Proteome changes in human SK-N-BE2 neuroblastoma cells 22 hours after varicella-zoster virus infection

Human SK-N-BE2 neuroblastoma cells were infected with the Oka strain of varicella-zoster virus (VZV) for 22 hours and compared with uninfected cells. Infection was by co-culture with infected MeWo cells across a porous transwell membrane. This is an earlier point in infection, when viral proteins accumulate and the virus begins to reshape host cell metabolism and the cell cycle.

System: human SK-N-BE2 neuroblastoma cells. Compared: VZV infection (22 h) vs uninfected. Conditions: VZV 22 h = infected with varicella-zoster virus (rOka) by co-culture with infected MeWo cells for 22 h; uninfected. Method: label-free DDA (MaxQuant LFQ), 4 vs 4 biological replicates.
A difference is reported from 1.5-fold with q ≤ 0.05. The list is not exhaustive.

Of 5477 proteins tested, 157 were higher and 84 lower in “VZV 22 h” than in “uninfected”.

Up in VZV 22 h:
gene_name,protein,matched_species,factor,consistent_replicates,q
ORF62,Major viral transcription factor ICP4 homolog,Varicella-zoster virus,1200-fold,4/4,9e-10
ORF9,Tegument protein VP22,Varicella-zoster virus,700-fold,4/4,5e-06
ORF63,Transcriptional regulator ICP22 homolog,Varicella-zoster virus,590-fold,4/4,5e-09
ORF40,ORF40,Varicella-zoster virus,150-fold,4/4,2e-06
TK,Thymidine kinase,Varicella-zoster virus,120-fold,4/4,1e-06
gB,Envelope glycoprotein B,Varicella-zoster virus,97-fold,4/4,8e-07
ORF20,ORF20,Varicella-zoster virus,68-fold,4/4,1e-07
gH,Envelope glycoprotein H,Varicella-zoster virus,63-fold,4/4,4e-07
ORF48,Alkaline nuclease,Varicella-zoster virus,58-fold,4/4,5e-08
ORF47,Serine/threonine-protein kinase UL13 homolog,Varicella-zoster virus,43-fold,4/4,2e-07
gE,Envelope glycoprotein E,Varicella-zoster virus,36-fold,4/4,2e-09
RIR1,Ribonucleoside-diphosphate reductase large subunit,Varicella-zoster virus,34-fold,4/4,0.0009
ORF11,Tegument protein UL47 homolog,Varicella-zoster virus,27-fold,4/4,1e-05
DBP,Major DNA-binding protein,Varicella-zoster virus,21-fold,4/4,6e-06
ORF10,Tegument protein VP16 homolog,Varicella-zoster virus,19-fold,4/4,8e-05
ORF66,non-specific serine/threonine protein kinase,Varicella-zoster virus,16-fold,4/4,4e-06
ATP5F1D,"ATP synthase F(1) complex subunit delta, mitochondrial",Homo sapiens,9.5-fold,4/4,0.001
ORF33,Capsid scaffolding protein,Varicella-zoster virus,7.8-fold,4/4,0.006
ORF21,ORF21,Varicella-zoster virus,6.8-fold,4/4,0.0003
ORF22,Large tegument protein deneddylase,Varicella-zoster virus,6.7-fold,4/4,0.0008
ORF16,DNA polymerase processivity factor,Varicella-zoster virus,6.3-fold,4/4,0.003
HMGCR,3-hydroxy-3-methylglutaryl-coenzyme A reductase,Homo sapiens,5.1-fold,4/4,0.0004
PCLAF,PCNA-associated factor,Homo sapiens,4.9-fold,4/4,1e-06
ZNF593,Zinc finger protein 593,Homo sapiens,3.8-fold,4/4,0.0006
RRM2,Ribonucleoside-diphosphate reductase subunit M2,Homo sapiens,3.4-fold,4/4,8e-07
YRDC,Threonylcarbamoyl-AMP synthase,Homo sapiens,3.1-fold,4/4,1e-05
BGN,Biglycan,Homo sapiens,2.8-fold,4/4,0.0002
RBIS,Ribosomal biogenesis factor,Homo sapiens,2.8-fold,4/4,0.005
MPV17,Mitochondrial inner membrane protein Mpv17,Homo sapiens,2.8-fold,3/3,0.04
VGF,Neurosecretory protein VGF,Homo sapiens,2.7-fold,4/4,5e-07
SQSTM1,Sequestosome-1,Homo sapiens,2.6-fold,4/4,5e-05
KLF16,Krueppel-like factor 16,Homo sapiens,2.5-fold,4/4,0.001
FTL,Ferritin light chain,Homo sapiens,2.4-fold,4/4,0.007
DNAJC1,DnaJ homolog subfamily C member 1,Homo sapiens,2.4-fold,4/4,0.003
DBH,Dopamine beta-hydroxylase,Homo sapiens,2.4-fold,4/4,0.0008
SNX17,Sorting nexin-17,Homo sapiens,2.3-fold,4/4,0.0004
MRFAP1,MORF4 family-associated protein 1,Homo sapiens,2.3-fold,4/4,0.006
RBM3,RNA-binding protein 3,Homo sapiens,2.3-fold,4/4,1e-05
PCOLCE,Procollagen C-endopeptidase enhancer 1,Homo sapiens,2.3-fold,4/4,9e-05
TTC13,Tetratricopeptide repeat protein 13,Homo sapiens,2.2-fold,4/4,0.001
MRPL33,Large ribosomal subunit protein bL33m,Homo sapiens,2.2-fold,4/4,0.01
GLUL,Glutamine synthetase,Homo sapiens,2.1-fold,4/4,0.0009
ZFAND5,AN1-type zinc finger protein 5,Homo sapiens,2-fold,4/4,0.001
RNF185,E3 ubiquitin-protein ligase RNF185,Homo sapiens,2-fold,4/4,0.01
TACC3,Transforming acidic coiled-coil-containing protein 3,Homo sapiens,2-fold,4/4,0.0005
KIF18B,Kinesin-like protein KIF18B,Homo sapiens,1.9-fold,4/4,0.01
METAP2,Methionine aminopeptidase 2,Homo sapiens,1.9-fold,4/4,0.0006
LTV1,Protein LTV1 homolog,Homo sapiens,1.9-fold,4/4,0.004
CKAP2,Cytoskeleton-associated protein 2,Homo sapiens,1.9-fold,4/4,0.006
CDC7,Cell division cycle 7-related protein kinase,Homo sapiens,1.9-fold,4/4,0.03
CHKA,Choline kinase alpha,Homo sapiens,1.9-fold,4/4,0.03
GNL3L,Guanine nucleotide-binding protein-like 3-like protein,Homo sapiens,1.8-fold,4/4,0.0004
BRF1,Transcription factor IIIB 90 kDa subunit,Homo sapiens,1.8-fold,4/4,0.01
CDC20,Cell division cycle protein 20 homolog,Homo sapiens,1.8-fold,4/4,0.02
LRR1,Leucine-rich repeat protein 1,Homo sapiens,1.8-fold,2/2,0.05
LARP4,La-related protein 4,Homo sapiens,1.8-fold,4/4,0.0009
PRRC2B,Protein PRRC2B,Homo sapiens,1.8-fold,4/4,0.0001
ZC3H7B,Zinc finger CCCH domain-containing protein 7B,Homo sapiens,1.8-fold,4/4,0.03
CCNA2,Cyclin-A2,Homo sapiens,1.8-fold,2/2,0.02
ZBTB14,Zinc finger and BTB domain-containing protein 14,Homo sapiens,1.8-fold,2/2,0.03
MYCBP,c-Myc-binding protein,Homo sapiens,1.8-fold,3/3,0.002
ANTXR1,Anthrax toxin receptor 1,Homo sapiens,1.8-fold,4/4,0.003
TNRC6A,Trinucleotide repeat-containing gene 6A protein,Homo sapiens,1.8-fold,4/4,0.02
SPRY4,Protein sprouty homolog 4,Homo sapiens,1.8-fold,4/4,0.03
FADS2,Acyl-CoA 6-desaturase,Homo sapiens,1.8-fold,4/4,0.0004
EIF1/EIF1B,Eukaryotic translation initiation factor 1,Homo sapiens,1.8-fold,4/4,0.001
PI4KA,Phosphatidylinositol 4-kinase alpha,Homo sapiens,1.8-fold,4/4,0.02
NDUFS6,"NADH dehydrogenase [ubiquinone] iron-sulfur protein 6, mitochondrial",Homo sapiens,1.8-fold,4/4,0.01
DTL,Denticleless protein homolog,Homo sapiens,1.7-fold,4/4,0.008
HECTD1,E3 ubiquitin-protein ligase HECTD1,Homo sapiens,1.7-fold,4/4,0.0004
FBXO28,F-box only protein 28,Homo sapiens,1.7-fold,4/4,0.006
DHFR,Dihydrofolate reductase,Homo sapiens,1.7-fold,4/4,0.0005
TSR3,18S rRNA aminocarboxypropyltransferase,Homo sapiens,1.7-fold,4/4,0.04
RWDD1,RWD domain-containing protein 1,Homo sapiens,1.7-fold,4/4,0.04
UBL5,Ubiquitin-like protein 5,Homo sapiens,1.7-fold,4/4,0.02
MAP3K7,Mitogen-activated protein kinase kinase kinase 7,Homo sapiens,1.7-fold,4/4,0.01
MEX3B,RNA-binding protein MEX3B,Homo sapiens,1.7-fold,4/4,0.03
VPS72,Vacuolar protein sorting-associated protein 72 homolog,Homo sapiens,1.7-fold,3/3,0.009
CASP2,Caspase-2,Homo sapiens,1.7-fold,4/4,0.003
ESCO2,N-acetyltransferase ESCO2,Homo sapiens,1.7-fold,4/4,0.002
SLC39A14,Metal cation symporter ZIP14,Homo sapiens,1.7-fold,4/4,0.01
TCAF1,TRPM8 channel-associated factor 1,Homo sapiens,1.7-fold,4/4,0.0004
SCRN2,Secernin-2,Homo sapiens,1.7-fold,4/4,0.05
GPATCH11,G patch domain-containing protein 11,Homo sapiens,1.7-fold,4/4,0.01
NOCT,Nocturnin,Homo sapiens,1.7-fold,4/4,0.009
OCIAD1,OCIA domain-containing protein 1,Homo sapiens,1.7-fold,4/4,0.0003
TMEM106B,Transmembrane protein 106B,Homo sapiens,1.7-fold,4/4,0.002
MYCN,N-myc proto-oncogene protein,Homo sapiens,1.7-fold,4/4,7e-05
FAR1,Fatty acyl-CoA reductase 1,Homo sapiens,1.7-fold,4/4,0.0007
UNG,Uracil-DNA glycosylase,Homo sapiens,1.7-fold,4/4,0.002
SLBP,Histone RNA hairpin-binding protein,Homo sapiens,1.6-fold,4/4,0.02
CDK4,Cyclin-dependent kinase 4,Homo sapiens,1.6-fold,4/4,0.0009
DUSP11,RNA/RNP complex-1-interacting phosphatase,Homo sapiens,1.6-fold,4/4,0.01
SNX3,Sorting nexin-3,Homo sapiens,1.6-fold,4/4,0.0005
RFK,Riboflavin kinase,Homo sapiens,1.6-fold,3/3,0.04
MVK,Mevalonate kinase,Homo sapiens,1.6-fold,4/4,0.006
SLC1A5,Neutral amino acid transporter B(0),Homo sapiens,1.6-fold,4/4,0.03
EPB41L5,Band 4.1-like protein 5,Homo sapiens,1.6-fold,3/3,0.02
CPLX1,Complexin-1,Homo sapiens,1.6-fold,4/4,0.02
UHRF1,E3 ubiquitin-protein ligase UHRF1,Homo sapiens,1.6-fold,4/4,0.0001
TXNDC15,Thioredoxin domain-containing protein 15,Homo sapiens,1.6-fold,4/4,0.03
RTF2,Replication termination factor 2,Homo sapiens,1.6-fold,4/4,0.01
PCM1,Pericentriolar material 1 protein,Homo sapiens,1.6-fold,4/4,5e-05
SLC7A1,High affinity cationic amino acid transporter 1,Homo sapiens,1.6-fold,4/4,0.01
TPT1,Translationally-controlled tumor protein,Homo sapiens,1.6-fold,4/4,0.002
RNASEH1,Ribonuclease H1,Homo sapiens,1.6-fold,4/4,0.02
ACOX1,Peroxisomal acyl-coenzyme A oxidase 1,Homo sapiens,1.6-fold,4/4,0.001
FUT8,"Alpha-(1,6)-fucosyltransferase",Homo sapiens,1.6-fold,3/3,0.03
NCDN,Neurochondrin,Homo sapiens,1.6-fold,4/4,0.006
NDRG4,Protein NDRG4,Homo sapiens,1.6-fold,4/4,0.02
KPNA2,Importin subunit alpha-1,Homo sapiens,1.6-fold,4/4,0.0002
NPAT,Protein NPAT,Homo sapiens,1.6-fold,4/4,0.006
TIMM23/TIMM23B,Mitochondrial import inner membrane translocase subunit Tim23,Homo sapiens,1.6-fold,4/4,0.02
EDEM3,ER degradation-enhancing alpha-mannosidase-like protein 3,Homo sapiens,1.6-fold,4/4,0.01
PRR11,Proline-rich protein 11,Homo sapiens,1.6-fold,4/4,0.04
SDE2,Splicing regulator SDE2,Homo sapiens,1.6-fold,4/4,0.001
NFAT5,Nuclear factor of activated T-cells 5,Homo sapiens,1.6-fold,4/4,0.05
VPS25,Vacuolar protein-sorting-associated protein 25,Homo sapiens,1.6-fold,3/3,0.02
ASF1A,Histone chaperone ASF1A,Homo sapiens,1.6-fold,4/4,0.01
C12orf57,Protein C10,Homo sapiens,1.6-fold,4/4,0.008
DNAJB6,DnaJ homolog subfamily B member 6,Homo sapiens,1.5-fold,4/4,0.04
RPUSD4,"Pseudouridylate synthase RPUSD4, mitochondrial",Homo sapiens,1.5-fold,4/4,0.009
CLK1,Dual specificity protein kinase CLK1,Homo sapiens,1.5-fold,4/4,0.01
CHEK1,Serine/threonine-protein kinase Chk1,Homo sapiens,1.5-fold,4/4,0.002
CDC42BPA,Serine/threonine-protein kinase MRCK alpha,Homo sapiens,1.5-fold,4/4,0.02
ST7,Suppressor of tumorigenicity 7 protein,Homo sapiens,1.5-fold,4/4,0.03
FASTKD2,"FAST kinase domain-containing protein 2, mitochondrial",Homo sapiens,1.5-fold,4/4,0.03
FTH1,Ferritin heavy chain,Homo sapiens,1.5-fold,4/4,0.0009
MCM10,Protein MCM10 homolog,Homo sapiens,1.5-fold,4/4,0.02
FAM111B,Serine protease FAM111B,Homo sapiens,1.5-fold,4/4,0.02
UBE2T,Ubiquitin-conjugating enzyme E2 T,Homo sapiens,1.5-fold,4/4,0.003
TK1,"Thymidine kinase, cytosolic",Homo sapiens,1.5-fold,4/4,0.006
KIDINS220,Kinase D-interacting substrate of 220 kDa,Homo sapiens,1.5-fold,4/4,0.0009

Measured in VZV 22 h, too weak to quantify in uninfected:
gene_name,protein_name,organism,replicates_detected
ORF41,ORF41,Varicella-zoster virus,4/4
gI,Envelope glycoprotein I,Varicella-zoster virus,4/4
ORF59,Uracil-DNA glycosylase,Varicella-zoster virus,4/4
ORF24,ORF24,Varicella-zoster virus,4/4
KLHL42,Kelch-like protein 42,Homo sapiens,4/4
ORF23,Small capsomere-interacting protein,Varicella-zoster virus,4/4
gM,Envelope glycoprotein M,Varicella-zoster virus,4/4
ORF7,Tegument protein UL51 homolog,Varicella-zoster virus,4/4
ORF3,Tegument protein UL55 homolog,Varicella-zoster virus,4/4
ORF32,Phosphoprotein 32,Varicella-zoster virus,4/4
gL,Envelope glycoprotein L,Varicella-zoster virus,4/4
ORF25,ORF25,Varicella-zoster virus,4/4
PTBP2,Polypyrimidine tract-binding protein 2,Homo sapiens,4/4
SLC30A1,Proton-coupled zinc antiporter SLC30A1,Homo sapiens,4/4
SMIM20,Small integral membrane protein 20,Homo sapiens,4/4
PDCD2,Programmed cell death protein 2,Homo sapiens,4/4
RNF168,E3 ubiquitin-protein ligase RNF168,Homo sapiens,4/4
CDC6,Cell division control protein 6 homolog,Homo sapiens,4/4
CEP131,Centrosomal protein of 131 kDa,Homo sapiens,4/4
NIPA1,Magnesium transporter NIPA1,Homo sapiens,4/4
TP53BP2,Apoptosis-stimulating of p53 protein 2,Homo sapiens,4/4
THAP4,Peroxynitrite isomerase THAP4,Homo sapiens,4/4
SNX19,Sorting nexin-19,Homo sapiens,4/4
GPR180,Integral membrane protein GPR180,Homo sapiens,4/4

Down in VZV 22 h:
gene_name,factor,consistent_replicates,q
PRKACA,4-fold,2/2,0.0002
CYBC1,3.3-fold,3/3,0.001
SERPINE2,3.2-fold,4/4,0.0005
IFI16,3-fold,4/4,0.0005
BNIP3L,2.8-fold,2/2,0.0007
NDRG1,2.6-fold,4/4,0.0004
PDK1,2.4-fold,4/4,0.0005
HAND2,2.3-fold,4/4,0.0001
CCNB1,2.3-fold,4/4,0.003
TMOD1,2.2-fold,4/4,9e-07
PDCD4,2.2-fold,4/4,5e-07
INTS15,2-fold,4/4,0.007
HIVEP2,1.9-fold,3/3,0.01
GPR50,1.9-fold,3/3,0.0007
CNTNAP1,1.9-fold,4/4,0.001
PTGR1,1.9-fold,4/4,0.006
MKI67,1.9-fold,4/4,4e-07
PTRHD1,1.9-fold,4/4,0.0002
TIAM1,1.9-fold,3/3,0.006
RAB24,1.8-fold,3/3,0.02
IGSF3,1.8-fold,4/4,0.02
HDAC9,1.8-fold,3/3,0.04
VAT1L,1.8-fold,4/4,0.01
MSMO1,1.8-fold,3/3,0.007
COQ8A,1.8-fold,4/4,0.0001
SLC2A1,1.7-fold,4/4,0.001
BMPR1B,1.7-fold,4/4,0.01
CDKN2C,1.7-fold,4/4,0.003
OSTC,1.7-fold,3/3,0.03
PRUNE2,1.7-fold,4/4,0.006
ACTC1/ACTA1/ACTA2/…,1.7-fold,4/4,0.0005
KDM4B,1.7-fold,4/4,0.01
MBNL2,1.7-fold,2/2,0.02
SHOC2,1.7-fold,4/4,0.01
LPCAT3,1.7-fold,4/4,0.02
RP2,1.6-fold,4/4,0.005
VPS13A,1.6-fold,4/4,0.001
AGPAT3,1.6-fold,4/4,0.02
METTL17,1.6-fold,4/4,0.007
RBPJ,1.6-fold,4/4,0.002
DPY30,1.6-fold,4/4,0.0003
UAP1,1.6-fold,4/4,0.02
CD59,1.6-fold,4/4,0.02
CPE,1.6-fold,4/4,0.02
TFAP2B,1.6-fold,4/4,0.003
KANK4,1.6-fold,4/4,0.006
UBE2G1,1.6-fold,3/3,0.03
GLRX5,1.6-fold,4/4,0.0007
GNG4,1.6-fold,4/4,0.007
FAM162A,1.6-fold,4/4,0.003
H1-10,1.6-fold,4/4,0.0005
EPDR1,1.6-fold,4/4,0.04
SPC25,1.6-fold,4/4,0.003
SMCHD1,1.6-fold,4/4,0.001
HK2,1.6-fold,4/4,0.007
TLE3,1.5-fold,4/4,0.002
REEP4,1.5-fold,4/4,0.03
MPPED2,1.5-fold,3/3,0.02
ADD3,1.5-fold,4/4,0.03
FABP3,1.5-fold,4/4,0.001
PBX1,1.5-fold,4/4,0.02
CRYBG3,1.5-fold,4/4,0.01

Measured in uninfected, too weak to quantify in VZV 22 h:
symbol,replicates_detected
ECHDC3,4/4
PIK3R2,4/4
SLC16A3,4/4
MAF1,4/4
SLC7A6,4/4
TRPT1,4/4
RAB39B,4/4
NARF,4/4
USF2,4/4
TAOK3,4/4
TTF1,4/4
DAP,4/4
RNASET2,4/4
PHOX2B,4/4
CTSF,4/4
TRAPPC2/TRAPPC2B,4/4
PARP12,4/4
MKKS,4/4
ZNF711,4/4
CREB5,4/4
GKAP1,4/4
SPATA33,4/4

Viral immediate-early proteins ORF62 and ORF63 and the tegument protein ORF9 lead the increases. Several host proteins that support DNA synthesis are higher, including PCLAF, RRM2 and cyclin A2. A group of hypoxia-responsive genes is lower: NDRG1, BNIP3L, PDK1 and the glucose transporter SLC2A1. IFI16 is reduced about threefold.